**TG 22:6_36:6**

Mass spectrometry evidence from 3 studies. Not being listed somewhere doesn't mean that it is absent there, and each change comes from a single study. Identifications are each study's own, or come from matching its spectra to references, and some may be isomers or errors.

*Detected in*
liver (Mus musculus) | 2 studies
liver tumor (Mus musculus) | 1 study

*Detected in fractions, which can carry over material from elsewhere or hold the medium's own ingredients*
SH-SY5Y cells, endolysosomes (Homo sapiens) | 1 study

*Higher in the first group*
liver of adult male C57BL/6N mice; high fat diet vs control diet, both PBS injected: 5.5× (n=4)